# Homo sapiens Zinc finger protein 304 (ZNF304)

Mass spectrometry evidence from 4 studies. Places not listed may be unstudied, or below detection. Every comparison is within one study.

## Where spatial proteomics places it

• high-density nucleosol, including ribosome  HCC827 cells, NCI-H322 cells, U251 cells
• nucleus  NCI-H1975 cells

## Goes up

• human HT-1080 fibrosarcoma cells; elesclomol with CuCl2 vs vehicle (DMSO): 1.5x (n=3)

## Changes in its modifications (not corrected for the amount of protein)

• S127 phosphorylation (Q9HCX3): human BT-474 cells; 10% serum (10 min) vs untreated: 1.7x higher (n=4)